**Hordeum vulgare tub3 – Tubulin beta chain [A5CFY6]**

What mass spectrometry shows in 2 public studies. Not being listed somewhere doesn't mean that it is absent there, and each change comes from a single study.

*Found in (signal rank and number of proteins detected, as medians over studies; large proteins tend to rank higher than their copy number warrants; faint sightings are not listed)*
- root | #31 of 1900 (1 study)
- shoot | #35 of 1800 (1 study)

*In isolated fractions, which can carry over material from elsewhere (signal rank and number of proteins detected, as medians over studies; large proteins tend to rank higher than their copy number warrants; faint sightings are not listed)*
- root tip, chromosome-depleted fraction | #390 of 4200 (1 study)